== Alpha-crystallin domain 32.1 (ACD321), Arabidopsis thaliana ==

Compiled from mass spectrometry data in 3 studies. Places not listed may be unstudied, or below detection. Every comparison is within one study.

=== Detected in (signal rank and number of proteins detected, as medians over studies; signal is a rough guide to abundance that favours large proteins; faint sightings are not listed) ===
* seedling; rank 2800 of 5300 (2 studies, 1900 to 3700)

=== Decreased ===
* whole Arabidopsis thaliana plants; var1-1 mutant vs wild type, under cold stress at 12 °C: 3.1-fold (n=3)

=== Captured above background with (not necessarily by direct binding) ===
* anti-GFP pull-downs from 3-week-old Arabidopsis thaliana plants; AtMC3-GFP pull-down vs wild-type (no GFP) pull-down, both after water withdrawal for 5 days: 25-fold (n=4)